LOC101251661 (V-type proton ATPase subunit C) in Solanum lycopersicum [A0A3Q7FN07]

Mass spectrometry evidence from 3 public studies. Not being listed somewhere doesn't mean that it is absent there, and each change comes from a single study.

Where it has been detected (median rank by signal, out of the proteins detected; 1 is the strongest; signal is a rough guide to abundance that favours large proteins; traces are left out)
stamen | rank 110 of 2100 (1 study)
leaf | rank 240 of 2100 (1 study)

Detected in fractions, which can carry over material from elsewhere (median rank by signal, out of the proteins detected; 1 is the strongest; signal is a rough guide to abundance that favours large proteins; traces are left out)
phloem exudate | rank 220 of 1900 (1 study)